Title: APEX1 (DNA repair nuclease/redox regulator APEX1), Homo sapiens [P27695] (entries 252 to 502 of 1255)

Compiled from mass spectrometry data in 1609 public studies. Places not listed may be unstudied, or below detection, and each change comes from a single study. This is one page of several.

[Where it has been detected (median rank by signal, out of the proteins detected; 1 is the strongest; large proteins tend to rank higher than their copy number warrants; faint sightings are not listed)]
Tig120 fibroblasts [no. 350 of 3500 (1 study)]
Huh7 cells (Homo sapiens with Zika virus) [no. 250 of 1800 (1 study)]
OECM-1 cells [no. 480 of 6700 (1 study)]
OCI cells [no. 320 of 2900 (1 study)]
dermal lymphatic endothelial cells [no. 400 of 4600 (1 study)]
SK-MEL-239 cells [no. 410 of 4700 (1 study)]
T-REx-293 cells [no. 500 of 7100 (2 studies, 360 to 640)]
RH36 cells [no. 390 of 4300 (1 study)]
H1792 cells [no. 320 of 2900 (1 study)]
SK-MEL-2 cells [no. 480 of 6600 (1 study)]
patient-derived tumoroids [no. 490 of 6600 (1 study)]
SUIT-2.028 cells [no. 250 of 1700 (1 study)]
brain endothelial cells [no. 560 of 8500 (1 study)]
cerebral organoids [no. 440 of 5400 (9 studies, middle half 340 to 480)]
A549 cells (Homo sapiens with Influenza B virus) [no. 440 of 5300 (1 study)]
PC-3 cells [no. 460 of 5800 (10 studies, middle half 390 to 540)]
H1944 cells [no. 310 of 2700 (1 study)]
cancer cell lines [no. 500 of 6900 (2 studies, 490 to 520)]
IMR-32 cells [no. 340 of 3200 (1 study)]
intestinal epithelial cell monolayers [no. 450 of 5500 (1 study)]
2102Ep cells [no. 340 of 3200 (1 study)]
PNT1A cells [no. 440 of 5300 (1 study)]
PEER cells [no. 360 of 3400 (1 study)]
OE33 cells [no. 410 of 4600 (2 studies, 370 to 450)]
WM239A cells [no. 520 of 7200 (1 study)]
SKOV3-IP1 cells [no. 490 of 6300 (1 study)]
SCC61 cells [no. 350 of 3300 (1 study)]
OVCAR-8 cells [no. 480 of 6000 (3 studies, 240 to 600)]
U1 cells (Homo sapiens with Human immunodeficiency virus 1) [no. 490 of 6400 (1 study)]
LOUCY cells [no. 370 of 3600 (1 study)]
osteosarcoma cells [no. 520 of 7100 (1 study)]
Huh7 cells (Homo sapiens with Dengue virus) [no. 260 of 1800 (1 study)]
PANC-1 and stellate cell co-culture [no. 290 of 2200 (1 study)]
enteroids [no. 490 of 6300 (1 study)]
UT-7 cells [no. 480 of 5900 (1 study)]
HT-1080 cells [no. 440 of 5000 (5 studies, 270 to 710)]
Caco-2 cells [no. 420 of 4500 (7 studies, 300 to 770)]
HLE-B3 cells [no. 430 of 4600 (1 study)]
Huh-7 Lunet cells [no. 320 of 2700 (1 study)]
CCRF-CEM cells [no. 380 of 3600 (1 study)]
cortical plate [no. 320 of 2600 (1 study)]
air-liquid interface bronchial epithelial cultures (Homo sapiens with Rhinovirus C) [no. 280 of 1900 (1 study)]
ACH-3P cells [no. 320 of 2600 (1 study)]
cardiac endothelial cells [no. 580 of 8400 (1 study)]
A549 cells (Homo sapiens with Simian adenovirus Y25 with Severe acute respiratory syndrome coronavirus 2) [no. 510 of 6400 (1 study)]
mature monocyte-derived dendritic cells (Homo sapiens with human herpesvirus 2) [no. 400 of 3800 (1 study)]
acute myeloid leukemia cells [no. 420 of 4300 (1 study)]
QBI-293 cells [no. 540 of 7000 (1 study)]
SK-MEL-147 cells [no. 570 of 8000 (1 study)]
HUVEC [no. 500 of 6000 (7 studies, 330 to 910)]
TIG-3 cells [no. 530 of 6700 (1 study)]
HPAF-II cells [no. 340 of 2700 (3 studies, 320 to 520)]
ARPE-19 cells [no. 530 of 6600 (2 studies, 420 to 630)]
NCH82 cells [no. 330 of 2600 (1 study)]
embryonic stem cells [no. 550 of 7100 (6 studies, 340 to 1000)]
LS174T cells [no. 450 of 4700 (2 studies, 380 to 510)]
induced neurons [no. 500 of 5900 (5 studies, 190 to 1900)]
U-87 MG cells [no. 470 of 5200 (4 studies, 210 to 780)]
H1975 cells [no. 360 of 3000 (1 study)]
22Rv1 cells [no. 460 of 5100 (9 studies, middle half 370 to 500)]
HEK293 cells [no. 480 of 5400 (53 studies, middle half 370 to 650)]
gastric cancer cell lines [no. 570 of 7500 (1 study)]
LS1034 cells [no. 580 of 7900 (1 study)]
astrocytes (Homo sapiens with Human immunodeficiency virus 1 with Severe acute respiratory syndrome coronavirus 2) [no. 490 of 5600 (1 study)]
kidney endothelial cells [no. 610 of 8500 (1 study)]
MIA PaCa-2 cells [no. 470 of 5100 (13 studies, middle half 450 to 570)]
liver endothelial cells [no. 610 of 8400 (1 study)]
CD8+ T cell clones [no. 350 of 2800 (1 study)]
OVCAR-3 cells [no. 570 of 7300 (3 studies, 250 to 710)]
SW48 cells [no. 390 of 3400 (1 study)]
monocytes (Homo sapiens with Zika virus) [no. 360 of 2800 (1 study)]
UPMM2 cells [no. 360 of 3000 (1 study)]
HEL92.1.7 cells [no. 510 of 5800 (1 study)]
monocyte-derived mature dendritic cells (Homo sapiens with Human alphaherpesvirus 2) [no. 420 of 3900 (1 study)]
adipose tissue mast cells [no. 370 of 3000 (1 study)]
iPSC-derived neuronal cells [no. 590 of 7600 (1 study)]
KGN cells [no. 430 of 4100 (3 studies, 400 to 570)]
UPMM3 cells [no. 390 of 3200 (1 study)]
adrenal medulla [no. 340 of 2400 (1 study)]
LX-2 cells [no. 580 of 7300 (2 studies, 520 to 640)]
hCMEC/D3 cells [no. 510 of 5500 (2 studies, 290 to 720)]
BLM cells [no. 600 of 7700 (1 study)]
BEAS-2B cells [no. 490 of 5100 (2 studies, 410 to 580)]
ventricular zone [no. 350 of 2600 (1 study)]
stem cell-derived islets [no. 470 of 4700 (1 study)]
Calu-3 cells (Homo sapiens with Severe acute respiratory syndrome coronavirus 2) [no. 600 of 7400 (4 studies, 460 to 1900)]
MCF7 cells [no. 440 of 4000 (38 studies, middle half 340 to 610)]
BeWo b30 cells [no. 440 of 4000 (1 study)]
293T cells [no. 510 of 5400 (2 studies, 480 to 540)]
epidermis [no. 340 of 2400 (2 studies, 250 to 440)]
HSB-2 cells [no. 400 of 3300 (1 study)]
Ramos cells [no. 470 of 4500 (5 studies, 250 to 560)]
paraganglioma [no. 410 of 3500 (1 study)]
HMC3 cells [no. 630 of 8100 (2 studies, 410 to 850)]
astrocytes (Homo sapiens with Severe acute respiratory syndrome coronavirus 2) [no. 520 of 5600 (1 study)]
HMEC-1 cells [no. 400 of 3300 (1 study)]
GSC456 glioblastoma stem cells [no. 590 of 7000 (1 study)]
HFE145 cells [no. 340 of 2400 (1 study)]
iPSC-derived midbrain dopaminergic neurons [no. 580 of 6800 (2 studies, 400 to 760)]
OMM2.5 cells [no. 410 of 3400 (1 study)]
THP-1 macrophages (Homo sapiens with Vaccinia virus) [no. 600 of 7200 (1 study)]
blastocyst [no. 540 of 5800 (1 study)]
differentiated SH-SY5Y cells [no. 260 of 1300 (1 study)]
HEL cells [no. 520 of 5500 (1 study)]
lung tumor [no. 490 of 4700 (5 studies, 150 to 640)]
tumor pericytes [no. 530 of 5600 (1 study)]
MEG-01 cells [no. 610 of 7300 (2 studies, 520 to 690)]
NCI-H929 cells [no. 660 of 8500 (1 study)]
bone marrow leukemic blasts [no. 330 of 2200 (1 study)]
organotypic epidermis [no. 580 of 6700 (1 study)]
dermal interstitial fluid [no. 260 of 1300 (1 study)]
NCI-H1975 cells [no. 530 of 5500 (2 studies, 520 to 540)]
iPSC-derived endothelial cells [no. 590 of 6700 (1 study)]
jejunal enterocytes [no. 560 of 6200 (1 study)]
Caco-2 cells (Homo sapiens with Severe acute respiratory syndrome coronavirus 2) [no. 510 of 5100 (4 studies, 270 to 1100)]
diffuse intrinsic pontine glioma cells [no. 370 of 2600 (1 study)]
dental pulp stem cells [no. 480 of 4400 (1 study)]
Huh7 cells (Homo sapiens with SARS coronavirus) [no. 580 of 6500 (1 study)]
SK-HEP-1 cells [no. 440 of 3600 (1 study)]
lateral ganglionic eminence [no. 200 of 770 (1 study)]
monocyte-derived mature dendritic cells [no. 450 of 3900 (1 study)]
BT12 cells [no. 350 of 2400 (1 study)]
HCCLM3 cells [no. 560 of 5800 (1 study)]
Burkitt lymphoma tumor [no. 510 of 4900 (1 study)]
meibomian gland carcinoma cells [no. 450 of 3800 (1 study)]
SNU-C5 cells (Homo sapiens with Escherichia coli) [no. 700 of 9100 (1 study)]
metastatic pancreatic ductal adenocarcinoma tumor [no. 610 of 7000 (1 study)]
SK-MEL-28 cells [no. 620 of 7000 (2 studies, 400 to 830)]
CHP-212 cells [no. 320 of 1900 (1 study)]
lung airway cells [no. 280 of 1500 (1 study)]
MUTZ-3 cells [no. 480 of 4200 (1 study)]
oral squamous cell carcinoma tissue [no. 300 of 1700 (1 study)]
CD8+ CAR-T cells [no. 590 of 6400 (1 study)]
3D bone model [no. 430 of 3300 (1 study)]
Huh7 xenograft tumor (Homo sapiens with Mus musculus) [no. 490 of 4400 (1 study)]
endothelial cells [no. 490 of 4300 (1 study)]
HFF-1 cells (Homo sapiens with Monkeypox virus) [no. 410 of 3000 (1 study)]
neutrophils [no. 400 of 2900 (5 studies, 260 to 450)]
HGEK-16 gingival keratinocytes [no. 420 of 3100 (1 study)]
MOLT-16 cells [no. 440 of 3400 (1 study)]
SET-2 cells [no. 580 of 5900 (1 study)]
Hep3B2.1-7 cells [no. 610 of 6600 (1 study)]
Panc-1 cells [no. 550 of 5300 (7 studies, 300 to 780)]
SW480 cells [no. 600 of 6500 (9 studies, middle half 380 to 650)]
blood outgrowth endothelial cells [no. 690 of 8300 (1 study)]
epithelial cells [no. 400 of 2900 (1 study)]
hepatocyte-like cells [no. 430 of 3300 (1 study)]
ReN-derived astrocytes [no. 360 of 2300 (1 study)]
cerebellum [no. 460 of 3700 (4 studies, 400 to 820)]
iPSC-derived retinal pigment epithelium [no. 660 of 7600 (1 study)]
colorectal cancer organoids [no. 520 of 4600 (4 studies, 290 to 1800)]
LGG275 astrocytoma cells [no. 550 of 5300 (1 study)]
SUM159PT cells [no. 570 of 5600 (6 studies, 400 to 1300)]
BT-549 cells [no. 580 of 5900 (4 studies, 310 to 710)]
H292 cells [no. 310 of 1700 (1 study)]
imBMEP-A cells [no. 450 of 3500 (1 study)]
fibroblasts (Homo sapiens with Human betaherpesvirus 5) [no. 640 of 6900 (1 study)]
HGEK-16 gingival keratinocytes (Homo sapiens with Aggregatibacter aphrophilus with Aggregatibacter actinomycetemcomitans) [no. 440 of 3300 (1 study)]
SUP-T1 cells [no. 400 of 2700 (2 studies, 250 to 550)]
kidney tubular epithelial cells [no. 740 of 9200 (1 study)]
head and neck squamous cell carcinoma tumor [no. 740 of 9200 (1 study)]
cortical neurons [no. 360 of 2200 (1 study)]
fibroblasts (Homo sapiens with human cytomegalovirus) [no. 630 of 6600 (1 study)]
HGEK-16 gingival keratinocytes (Homo sapiens with Aggregatibacter actinomycetemcomitans) [no. 450 of 3300 (1 study)]
iPSC-derived microglia [no. 540 of 4800 (4 studies, 260 to 850)]
low-grade serous ovarian carcinoma cell lines [no. 580 of 5500 (1 study)]
OE19 cells [no. 440 of 3200 (1 study)]
BT-20 cells [no. 610 of 6000 (2 studies, 560 to 650)]
hTERT-BJ-5ta fibroblasts [no. 380 of 2300 (1 study)]
AC16 cells [no. 630 of 6500 (2 studies, 600 to 660)]
SNU-C5 cells [no. 700 of 8000 (1 study)]
143B cells [no. 530 of 4500 (1 study)]
HGEK-16 gingival keratinocytes (Homo sapiens with Aggregatibacter aphrophilus) [no. 450 of 3300 (1 study)]
MOLT-4 cells [no. 590 of 5600 (2 studies, 340 to 830)]
monocyte-derived mature dendritic cells (Homo sapiens with Human alphaherpesvirus 1) [no. 490 of 3900 (1 study)]
1BR3-hTERT cells [no. 680 of 7400 (1 study)]
MKN45 cells [no. 390 of 2400 (1 study)]
H226 cells [no. 450 of 3100 (1 study)]
exocrine pancreas [no. 610 of 5800 (2 studies, 370 to 840)]
N/TERT keratinocytes [no. 550 of 4700 (1 study)]
activated CD4+ T cells [no. 470 of 3400 (1 study)]
MM.1S cells [no. 600 of 5600 (8 studies, middle half 370 to 930)]
ovarian carcinoma [no. 530 of 4400 (1 study)]
astrocytes [no. 510 of 4000 (3 studies, 390 to 520)]
LPS141 cells [no. 660 of 6600 (1 study)]
SQ20B cells [no. 460 of 3200 (1 study)]
mature monocyte-derived dendritic cells [no. 500 of 3800 (1 study)]
OSU-CLL cells [no. 240 of 840 (1 study)]
granulosa cells [no. 520 of 4000 (4 studies, 320 to 820)]
RPMI-8226 cells [no. 570 of 4900 (3 studies, 560 to 750)]
SF188 cells [no. 430 of 2800 (1 study)]
white blood cells [no. 380 of 2100 (2 studies, 280 to 480)]
A375 cells [no. 620 of 5600 (16 studies, middle half 500 to 730)]
melanoma [no. 710 of 7300 (3 studies, 470 to 780)]
HCC827 cells [no. 560 of 4500 (2 studies, 460 to 650)]
CD8+ T cells [no. 400 of 2400 (4 studies, 66 to 1300)]
gingival crevicular fluid (Homo sapiens with microbial community) [no. 410 of 2500 (1 study)]
keratinocytes [no. 530 of 4100 (6 studies, 390 to 960)]
midbrain organoids [no. 550 of 4400 (2 studies, 360 to 740)]
umbilical vein endothelial cells [no. 540 of 4100 (6 studies, 390 to 730)]
differentiated neurons [no. 470 of 3200 (1 study)]
lymphoblastoid cells [no. 500 of 3600 (2 studies, 460 to 540)]
NUGC-4 cells [no. 400 of 2300 (1 study)]
brain microvascular endothelial cells [no. 590 of 4900 (5 studies, 370 to 670)]
A549 cells (Homo sapiens with Influenza A virus) [no. 710 of 7100 (4 studies, 240 to 1200)]
hepatic progenitor cells [no. 490 of 3400 (1 study)]
K562 cells [no. 650 of 5900 (24 studies, middle half 540 to 790)]
T2 cells [no. 580 of 4700 (1 study)]
dermal microvascular endothelial cells [no. 690 of 6700 (2 studies, 420 to 970)]
colon mucosa [no. 520 of 3700 (4 studies, 490 to 740)]
HaCaT cells [no. 410 of 2300 (10 studies, middle half 350 to 570)]
iPSC-derived macrophages [no. 570 of 4500 (4 studies, 350 to 1400)]
WM-266-4 cells [no. 420 of 2500 (1 study)]
colon organoids [no. 500 of 3300 (3 studies, 340 to 880)]
mature monocyte-derived dendritic cells (Homo sapiens with human herpesvirus 1) [no. 530 of 3800 (1 study)]
lymph node [no. 390 of 2000 (1 study)]
aortic endothelial cells [no. 680 of 6100 (2 studies, 570 to 780)]
medial ganglionic eminence [no. 240 of 760 (1 study)]
HBEC3-KT cells [no. 590 of 4600 (1 study)]
cardiac microtissue [no. 500 of 3300 (1 study)]
A375R cells [no. 650 of 5600 (1 study)]
cartilage chondrocytes [no. 480 of 3100 (1 study)]
MDA-MB-231 cells [no. 560 of 4100 (40 studies, middle half 410 to 690)]
MFM223 and MDA-MB-231 cells [no. 730 of 6900 (1 study)]
rectal cancer [no. 550 of 4000 (1 study)]
intestinal organoid monolayers (Homo sapiens with microbial community) [no. 700 of 6300 (1 study)]
HFF-1 cells [no. 600 of 4700 (4 studies, 430 to 790)]
MNT-1 cells [no. 670 of 5800 (2 studies, 550 to 790)]
Huh7 cells (Homo sapiens with Severe acute respiratory syndrome coronavirus 2) [no. 680 of 5900 (2 studies, 590 to 760)]
HPB-ALL cells [no. 500 of 3200 (1 study)]
podocytes [no. 450 of 2700 (2 studies, 350 to 560)]
anterior lens capsule [no. 650 of 5500 (1 study)]
A431 cells [no. 690 of 6200 (4 studies, 370 to 1600)]
Capan-2 cells [no. 430 of 2400 (3 studies, 370 to 480)]
kidney tubulointerstitium [no. 730 of 6800 (1 study)]
thyroid gland [no. 560 of 4000 (3 studies, 520 to 760)]
RPE1 cells [no. 490 of 3000 (5 studies, 200 to 1000)]
KM12L4a cells [no. 660 of 5600 (1 study)]
adrenal gland [no. 700 of 6300 (3 studies, 280 to 1200)]
HAP1 cells [no. 740 of 7000 (12 studies, middle half 510 to 850)]
myospheres [no. 440 of 2500 (1 study)]
SK-BR-3 cells [no. 670 of 5600 (3 studies, 160 to 1100)]
hippocampal graft (Homo sapiens with Mus musculus) [no. 780 of 7600 (1 study)]
NCM460 cells [no. 330 of 1300 (1 study)]
VL-17A cells [no. 700 of 6100 (1 study)]
cancer-associated fibroblasts [no. 730 of 6700 (2 studies, 560 to 910)]
JJN-3 cells [no. 820 of 8400 (1 study)]
tonsil [no. 540 of 3600 (2 studies, 290 to 790)]
high-grade glioma [no. 530 of 3500 (2 studies, 490 to 570)]
CFPAC-1 cells [no. 420 of 2200 (2 studies, 370 to 480)]
SeAx cells [no. 530 of 3500 (1 study)]